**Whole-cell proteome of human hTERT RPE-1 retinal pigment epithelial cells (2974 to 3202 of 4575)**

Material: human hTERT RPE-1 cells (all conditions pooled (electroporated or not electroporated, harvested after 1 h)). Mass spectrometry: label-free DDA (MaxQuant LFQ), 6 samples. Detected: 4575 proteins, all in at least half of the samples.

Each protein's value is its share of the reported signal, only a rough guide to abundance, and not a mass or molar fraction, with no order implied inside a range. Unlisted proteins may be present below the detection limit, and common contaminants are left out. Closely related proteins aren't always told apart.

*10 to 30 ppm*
gene	name
AARS2	Alanine--tRNA ligase, mitochondrial
ABRAXAS2	BRISC complex subunit Abraxas 2
AGO2	Protein argonaute-2
AIDA	Axin interactor, dorsalization-associated protein
AK6	Adenylate kinase isoenzyme 6
ANAPC1	Anaphase-promoting complex subunit 1
ANKMY2	Ankyrin repeat and MYND domain-containing protein 2
APLP2	Amyloid beta precursor like protein 2
APP	Amyloid-beta precursor protein
AQR	RNA helicase aquarius
ARHGEF7	Rho guanine nucleotide exchange factor 7
ARL2	ADP-ribosylation factor-like protein 2
ARPIN	Arpin
ATAD3B	ATPase family AAA domain-containing protein 3B
ATG7	Ubiquitin-like modifier-activating enzyme ATG7
ATL2	Atlastin-2
ATP2B1	Plasma membrane calcium-transporting ATPase 1
ATP6V0A1	V-type proton ATPase 116 kDa subunit a 1
BAD	Bcl2-associated agonist of cell death
BCAR1	Breast cancer anti-estrogen resistance protein 1
BCL2L1	Bcl-2-like protein 1
BDH2	Dehydrogenase/reductase SDR family member 6
BIN3	Bridging integrator 3
CAMK1	Calcium/calmodulin-dependent protein kinase type 1
CARD19	Caspase recruitment domain-containing protein 19
CARS2	Probable cysteine--tRNA ligase, mitochondrial
CBFB	Core-binding factor subunit beta
CC2D1A	Coiled-coil and C2 domain-containing protein 1A
CCDC22	Coiled-coil domain-containing protein 22
CCDC25	Coiled-coil domain-containing protein 25
CCNT1	Cyclin-T1
CCS	Copper chaperone for superoxide dismutase
CD58	Lymphocyte function-associated antigen 3
CD99L2	CD99 antigen-like protein 2
CDC73	Parafibromin
CDH6	Cadherin-6
CDK12	Cyclin-dependent kinase 12
CEP97	Centrosomal protein of 97 kDa
CHMP2A	Charged multivesicular body protein 2a
CKS2	Cyclin-dependent kinases regulatory subunit 2
CLPB	Mitochondrial disaggregase
CNOT11	CCR4-NOT transcription complex subunit 11
CNOT3	CCR4-NOT transcription complex subunit 3
CNRIP1	CB1 cannabinoid receptor-interacting protein 1
COA4	Cytochrome c oxidase assembly factor 4 homolog, mitochondrial
COL13A1	Collagen alpha-1(XIII) chain
COX15	Heme A synthase COX15
COX8A	Cytochrome c oxidase subunit 8A, mitochondrial
CPSF1	Cleavage and polyadenylation specificity factor subunit 1
CRABP2	Cellular retinoic acid-binding protein 2
CSNK1D	Casein kinase I isoform delta
CST1	Cystatin-SN
DDX24	ATP-dependent RNA helicase DDX24
DDX50	ATP-dependent RNA helicase DDX50
DDX56	Probable ATP-dependent RNA helicase DDX56
DHRS3	Short-chain dehydrogenase/reductase 3
DIAPH3	Protein diaphanous homolog 3
DNAJC21	DnaJ homolog subfamily C member 21
DNTTIP2	Deoxynucleotidyltransferase terminal-interacting protein 2
ECD	Protein ecdysoneless homolog
EEFSEC	Selenocysteine-specific elongation factor
EIF1AD	Probable RNA-binding protein EIF1AD
EIF2B4	Translation initiation factor eIF2B subunit delta
EIF2D	Eukaryotic translation initiation factor 2D
EIF4E2	Eukaryotic translation initiation factor 4E type 2
EIF4EBP2	Eukaryotic translation initiation factor 4E-binding protein 2
ELOVL1	Very long chain fatty acid elongase 1
EPM2AIP1	EPM2A-interacting protein 1
EPS15	Epidermal growth factor receptor substrate 15
ERCC6L	DNA excision repair protein ERCC-6-like
FBXO7	F-box only protein 7
FCHO2	F-BAR domain only protein 2
FECH	Ferrochelatase, mitochondrial
FGD4	FYVE, RhoGEF and PH domain-containing protein 4
FHOD1	FH1/FH2 domain-containing protein 1
FMR1	Fragile X messenger ribonucleoprotein 1
GJA1	Gap junction alpha-1 protein
GLDC	Glycine dehydrogenase (decarboxylating), mitochondrial
GLUL	Glutamine synthetase
GNA13	Guanine nucleotide-binding protein subunit alpha-13
GNG2	Guanine nucleotide-binding protein G(I)/G(S)/G(O) subunit gamma-2
GNL1	Guanine nucleotide-binding protein-like 1
GOLGA2	Golgin subfamily A member 2
GOSR2	Golgi SNAP receptor complex member 2
GPHN	Gephyrin
GULP1	PTB domain-containing engulfment adapter protein 1
GUSB	Beta-glucuronidase
HDAC1	Histone deacetylase 1
HELLS	Lymphoid-specific helicase
HMGCS1	Hydroxymethylglutaryl-CoA synthase, cytoplasmic
HSD17B11	Estradiol 17-beta-dehydrogenase 11
IFIT5	Interferon-induced protein with tetratricopeptide repeats 5
IFRD2	Interferon-related developmental regulator 2
IGBP1	Immunoglobulin-binding protein 1
IGF2BP1	Insulin-like growth factor 2 mRNA-binding protein 1
IMP3	U3 small nucleolar ribonucleoprotein protein IMP3
IMPDH1	Inosine-5'-monophosphate dehydrogenase 1
INTS3	Integrator complex subunit 3
ISOC1	Isochorismatase domain-containing protein 1
ITSN1	Intersectin-1
KCTD12	BTB/POZ domain-containing protein KCTD12
LARS2	Leucine--tRNA ligase, mitochondrial
LIMCH1	LIM and calponin homology domains-containing protein 1
LRSAM1	E3 ubiquitin-protein ligase LRSAM1
LUC7L	Putative RNA-binding protein Luc7-like 1
MAFF	Transcription factor MafF
MAPKAPK2	MAP kinase-activated protein kinase 2
MGLL	Monoglyceride lipase
MGME1	Mitochondrial genome maintenance exonuclease 1
MICAL1	[F-actin]-monooxygenase MICAL1
MICAL2	[F-actin]-monooxygenase MICAL2
MID1	E3 ubiquitin-protein ligase Midline-1
MKKS	Alternative protein MKKS
MORF4L1	Mortality factor 4-like protein 1
MPZL1	Myelin protein zero-like protein 1
MRFAP1/MRFAP1L1	MORF4 family-associated protein 1
MRI1	Methylthioribose-1-phosphate isomerase
MRM3	rRNA methyltransferase 3, mitochondrial
MRPL20	Large ribosomal subunit protein bL20m
MRPL48	Large ribosomal subunit protein mL48
MRPS14	Small ribosomal subunit protein uS14m
MRPS18C	Small ribosomal subunit protein bS18m
MRPS25	Small ribosomal subunit protein mS25
MSRB3	Methionine-R-sulfoxide reductase B3
MTHFS	5-formyltetrahydrofolate cyclo-ligase
MYO10	Unconventional myosin-X
MYO5A	Unconventional myosin-Va
MZT1	Mitotic-spindle organizing protein 1
MZT2B/MZT2A	Mitotic-spindle organizing protein 2B
NCOA5	Nuclear receptor coactivator 5
NCOR2	Nuclear receptor corepressor 2
NDC1	Nucleoporin NDC1
NDUFA9	NADH dehydrogenase [ubiquinone] 1 alpha subcomplex subunit 9, mitochondrial
NDUFAF2	NADH dehydrogenase [ubiquinone] 1 alpha subcomplex assembly factor 2
NDUFS5	NADH dehydrogenase [ubiquinone] iron-sulfur protein 5
NECAP2	Adaptin ear-binding coat-associated protein 2
NELFA	Negative elongation factor A
NF2	Merlin
NFS1	Cysteine desulfurase
NFYC	Nuclear transcription factor Y subunit gamma
NGDN	Neuroguidin
NKRF	NF-kappa-B-repressing factor
NLN	Neurolysin, mitochondrial
NOC4L	Nucleolar complex protein 4 homolog
NR2C2AP	Nuclear receptor 2C2-associated protein
NSA2	Ribosome biogenesis protein NSA2 homolog
NUDT1	Oxidized purine nucleoside triphosphate hydrolase
NUDT15	Nucleotide triphosphate diphosphatase NUDT15
NUMB	Protein numb homolog
NVL	Nuclear valosin-containing protein-like
ORC4	Origin recognition complex subunit 4
OSBPL9	Oxysterol-binding protein-related protein 9
OSGEP	tRNA N6-adenosine threonylcarbamoyltransferase
PCM1	Pericentriolar material 1 protein
PDZD8	PDZ domain-containing protein 8
PKIA	cAMP-dependent protein kinase inhibitor alpha
PMM1	Phosphomannomutase 1
PNO1	RNA-binding protein PNO1
PNPT1	Polyribonucleotide nucleotidyltransferase 1, mitochondrial
POLB	DNA polymerase beta
POLD1	DNA polymerase delta catalytic subunit
POLR1G	DNA-directed RNA polymerase I subunit RPA34
POLR2G	DNA-directed RNA polymerase II subunit RPB7
PPM1A	Protein phosphatase 1A
PRPF38A	Pre-mRNA-splicing factor 38A
PSD3	PH and SEC7 domain-containing protein 3
PTBP3	Polypyrimidine tract-binding protein 3
PWP2	Periodic tryptophan protein 2 homolog
QDPR	Dihydropteridine reductase
QRICH1	Transcriptional regulator QRICH1
RAB22A	Ras-related protein Rab-22A
RABAC1	Prenylated Rab acceptor protein 1
RBFOX2	RNA binding protein fox-1 homolog 2
RBM27	RNA-binding protein 27
RBM28	RNA-binding protein 28
RBM42	RNA-binding protein 42
RLIG1	RNA ligase 1
RNF40	E3 ubiquitin-protein ligase BRE1B
RTF1	RNA polymerase-associated protein RTF1 homolog
SAAL1	Protein SAAL1
SART3	Spliceosome associated factor 3, U4/U6 recycling protein
SDHC	Succinate dehydrogenase cytochrome b560 subunit, mitochondrial
SH3BP4	SH3 domain-binding protein 4
SIRPA/SIRPB1	Tyrosine-protein phosphatase non-receptor type substrate 1
SMAD2	Mothers against decapentaplegic homolog 2
SMARCA4	SWI/SNF-related matrix-associated actin-dependent regulator of chromatin subfamily A member 4
SMURF2	E3 ubiquitin-protein ligase SMURF2
SPECC1	Cytospin-B
STARD13	StAR-related lipid transfer protein 13
STAT3	Signal transducer and activator of transcription 3
STC2	Stanniocalcin-2
STK4	Serine/threonine-protein kinase 4
STXBP3	Syntaxin-binding protein 3
SUGP2	SURP and G-patch domain-containing protein 2
SUPT6H	Transcription elongation factor SPT6
SVIP	Small VCP/p97-interacting protein
TAB1	TGF-beta-activated kinase 1 and MAP3K7-binding protein 1
TEAD1	Transcriptional enhancer factor TEF-1
THUMPD3	tRNA (guanine(6)-N(2))-methyltransferase THUMP3
TIMM10	Mitochondrial import inner membrane translocase subunit Tim10
TIMM23/TIMM23B	Mitochondrial import inner membrane translocase subunit Tim23
TKFC	Triokinase/FMN cyclase
TM9SF4	Transmembrane 9 superfamily member 4
TMEM30A	Cell cycle control protein 50A
TMTC3	Protein O-mannosyl-transferase TMTC3
TMX2	Thioredoxin-related transmembrane protein 2
TPBG	Trophoblast glycoprotein
TRAM2	Translocating chain-associated membrane protein 2
TRIM32	E3 ubiquitin-protein ligase TRIM32
TSSC4	U5 small nuclear ribonucleoprotein TSSC4
TTC27	Tetratricopeptide repeat protein 27
TUBGCP4	Gamma-tubulin complex component 4
TXLNG	Gamma-taxilin
UBE2G1	Ubiquitin-conjugating enzyme E2 G1
UBE2R2	Ubiquitin-conjugating enzyme E2 R2
UBE3A	Ubiquitin-protein ligase E3A
UBE4B	Ubiquitin conjugation factor E4 B
UQCRH	Cytochrome b-c1 complex subunit 6, mitochondrial
USP11	Ubiquitin carboxyl-terminal hydrolase 11
VAMP7	Vesicle-associated membrane protein 7
VIRMA	Protein virilizer homolog
WASHC3	WASH complex subunit 3
WASHC5	WASH complex subunit 5
WDR3	WD repeat-containing protein 3
WDR55	WD repeat-containing protein 55
YIF1B	Protein YIF1B
ZBTB7A	Zinc finger and BTB domain-containing protein 7A
ZC3H7A	Zinc finger CCCH domain-containing protein 7A
ZMAT2	Zinc finger matrin-type protein 2